Title: Caenorhabditis elegans nlp-24, Neuropeptide-Like Protein [Q20011]

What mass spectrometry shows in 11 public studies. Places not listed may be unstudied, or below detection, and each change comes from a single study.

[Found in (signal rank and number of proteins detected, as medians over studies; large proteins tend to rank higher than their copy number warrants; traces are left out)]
  whole body | rank 740 of 5100 (3 studies, 280 to 1900)
  L4 larva | rank 690 of 1700 (1 study)
  young adult | rank 1800 of 5400 (1 study)
  adult worm | rank 1200 of 2100 (1 study)
  whole animal | rank 2600 of 5000 (3 studies, 1100 to 3600)
  whole organism | rank 3000 of 4800 (2 studies, 2600 to 3300)

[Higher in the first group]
  daf-2(e1370) vs wild type, both at day 15 of adulthood [whole adult C. elegans worms]: 4.6× (n=4)

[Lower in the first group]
  adult day 10 vs adult day 1 [single whole adult Caenorhabditis elegans worms]: quantified only in Day 1 (n=10)
  adult day 5 vs adult day 1 [single whole adult Caenorhabditis elegans worms]: 4.7× (n=11)
  ufd-3 mutant vs wild type [whole Caenorhabditis elegans worms]: 1.6× (n=3)
  day 15 vs day 1 of adulthood, wild type [whole adult C. elegans worms]: 19× (n=4)